# Gallus gallus DICER1 (Endoribonuclease Dicer)

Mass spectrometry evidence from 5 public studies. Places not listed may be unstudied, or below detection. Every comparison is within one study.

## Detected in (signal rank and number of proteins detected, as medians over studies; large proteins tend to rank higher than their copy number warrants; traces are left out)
* midbrain	#1800 of 5800 (1 study)
* chondrogenic micromass culture	#2300 of 5900 (1 study)
* bursa of Fabricius (Gallus gallus with Reticuloendotheliosis virus)	#2500 of 5600 (1 study)
* brain	#3800 of 6300 (1 study)
* DT40 cells	#3900 of 6100 (1 study)

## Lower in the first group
* chondrogenic micromass cultures from chicken embryonic limb bud chondroprogenitor cells | day 15 vs day 1 of chondrogenic culture | 2.9x (n=3)
* chondrogenic micromass cultures from chicken embryonic limb bud chondroprogenitor cells | day 6 vs day 1 of chondrogenic culture | 1.8x (n=3)